## serine--tRNA ligase (SerRS), Drosophila melanogaster

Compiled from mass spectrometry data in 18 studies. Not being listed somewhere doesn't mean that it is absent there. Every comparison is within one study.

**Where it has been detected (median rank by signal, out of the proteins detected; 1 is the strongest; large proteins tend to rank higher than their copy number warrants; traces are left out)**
- S2R+ cells; #170 of 4200 (1 study)
- embryo; #130 of 1600 (1 study)
- prepupa; #400 of 6900 (1 study)
- S2 cells (Drosophila melanogaster with Cricket paralysis virus); #200 of 1400 (1 study)
- S2 cells; #220 of 1400 (1 study)
- larva; #450 of 5100 (2 studies, 240 to 650)
- head; #630 of 5300 (3 studies, 610 to 1200)
- testis; #790 of 5700 (1 study)
- midgut; #410 of 1400 (3 studies, 320 to 660)
- trachea; #460 of 700 (1 study)
- flight muscle; #840 of 2200 (1 study)
- whole body; #1200 of 4300 (2 studies, 930 to 1400)

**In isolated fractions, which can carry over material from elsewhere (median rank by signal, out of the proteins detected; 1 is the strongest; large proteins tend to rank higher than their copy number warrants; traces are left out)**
- L2-4 cells, cytoplasm; #180 of 3300 (1 study)
- L2-4 cells, membranes; #300 of 3900 (1 study)
- L2-4 cells, soluble nuclear extract; #450 of 3800 (1 study)
- L2-4 cells, chromatin; #490 of 3400 (1 study)
- brain, mitochondria; #540 of 2000 (1 study)

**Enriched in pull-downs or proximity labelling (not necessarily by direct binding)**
- cytosolic V5-TurboID vs lacZ without TurboID [NeutrAvidin pull-downs of biotinylated proteins from fat body of non-ablated Drosophila melanogaster larvae, sampled at the 0 h time point]: 8.2× (n=3)
- Golgi Mgat2-TurboID vs lacZ without TurboID [NeutrAvidin pull-downs of biotinylated proteins from fat body of non-ablated Drosophila melanogaster larvae, sampled at the 6 h time point]: 22× (n=3)
- Myc-GFP-Hakai long pull-down vs Myc-GFP alone [GFP-trap pull-downs from Drosophila S2R+ cells]: quantified only in Hakai long (n=2)

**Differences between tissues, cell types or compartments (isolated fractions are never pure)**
- jump muscle vs flight muscle [Drosophila melanogaster]: 1.4× higher (n=2)